Title: Isopentenyl pyrophosphate

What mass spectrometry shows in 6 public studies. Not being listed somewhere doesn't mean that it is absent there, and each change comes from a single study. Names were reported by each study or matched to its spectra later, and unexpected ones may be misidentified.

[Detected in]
  milk (Capra hircus) — 1 study
  liver (Danio rerio) — 1 study
  HEK293 cells (Homo sapiens) — 1 study
  iPSC-derived forebrain neurons (Homo sapiens) — 1 study
  stress erythroid progenitors (Mus musculus) — 1 study
  MPNST cell lines (Mus musculus) — 1 study